Title: Proteins gained by mitochondria enriched from Toxoplasma gondii-infected cultured human cells

Mitochondria enriched from cultured human cells infected with Toxoplasma gondii were compared with mitochondria from uninfected cells. Host mitochondria are tethered to the parasitophorous vacuole membrane, so vacuole and parasite material can co-purify with them.

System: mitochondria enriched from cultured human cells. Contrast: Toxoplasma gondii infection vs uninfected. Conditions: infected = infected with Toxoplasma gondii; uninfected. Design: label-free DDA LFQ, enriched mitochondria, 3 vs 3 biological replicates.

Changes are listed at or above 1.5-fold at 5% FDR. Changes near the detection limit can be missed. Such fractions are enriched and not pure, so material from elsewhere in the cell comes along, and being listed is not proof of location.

Of 1274 proteins compared, 25 were higher and none lower in “infected” than in “uninfected”.

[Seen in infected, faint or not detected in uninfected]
symbol	accession	protein name	replicates detected
TGGT1_288650	S7VY87	Dense granule protein GRA12	3/3
TGGT1_286450	A0A125YQQ2	Dense granule protein GRA5	3/3
TGGT1_227280	A0A125YJQ7	Dense granule protein GRA3	3/3
TGGT1_203310	A0A125YVB8	Dense granule protein GRA7	3/3
TGGT1_410360	S7ULN4	Putative transmembrane protein	3/3
MAG1	S7V482	MAG1 protein	3/3
TGGT1_270380	S7V498	Ribosomal protein RPS13	3/3
TGGT1_227620	S7UXS8	Dense granule protein GRA2	3/3
TGGT1_271050	A0A125YVU5	SAG-related sequence SRS34A	3/3
TGGT1_305160	A0A125YHE1	Histone H2B	3/3
TGGT1_239260	A0A125YHU3	Histone H4	3/3
TGGT1_264660	S7VP87	SAG-related sequence SRS44	3/3
TGGT1_294800A	S7UIZ8	Elongation factor 1-alpha	3/3
TGGT1_220950	S7ULI1	Mitochondrial association factor 1	3/3
TGGT1_201390	A0A125YZK3	Transmembrane protein	3/3
TGGT1_410370	S7VU98	Putative transmembrane protein	3/3
TGGT1_215980	A0A125YHJ3	Transmembrane protein	3/3
TGGT1_225080	A0A125YQT9	Ribosomal protein RPS18	3/3
TGGT1_275440	S7UQL8	Dense granule protein GRA6	3/3
TGGT1_309590	S7W7R3	Rhoptry protein ROP1	3/3
TGGT1_263040	S7UY71	Ribosomal protein RPS16	3/3
TGGT1_226970	A0A125YQR5	Small ribosomal subunit protein uS17	3/3
TGGT1_228170	S7UX86	Inner membrane complex protein IMC2A	3/3
TGGT1_267060	S7VPP6	Ribosomal protein RPL14	3/3
TGGT1_308090	A0A125YX85	Rhoptry protein ROP5	3/3

Many of the proteins gained are parasite proteins not detected in uninfected preparations. Many are dense granule proteins (GRA2, GRA3, GRA5, GRA7, GRA12) that the parasite secretes into the vacuole and its membrane, consistent with vacuole material co-purifying with the tethered mitochondria. Others include surface antigens, the rhoptry protein ROP1 and parasite histones and ribosomal proteins.